Title: PF3D7_0827800 (SET domain protein, putative), Plasmodium falciparum [Q8IBB0]

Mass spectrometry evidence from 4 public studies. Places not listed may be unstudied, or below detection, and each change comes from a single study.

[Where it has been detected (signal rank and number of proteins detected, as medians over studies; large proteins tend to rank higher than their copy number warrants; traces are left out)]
- asexual blood stage (Plasmodium falciparum with Homo sapiens) — no. 2500 of 5900 (1 study)
- gametocytes — no. 2300 of 4300 (1 study)
- cultured cells — no. 2600 of 3700 (1 study)

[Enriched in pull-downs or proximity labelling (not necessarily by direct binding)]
- rapalog-induced miniTurbo recruitment to PfVAP vs no rapalog [streptavidin pull-downs from Plasmodium falciparum 3D7 blood-stage parasites expressing 2xFKBP-PfVAP and FRB-miniTurbo]: 2.2× (n=3)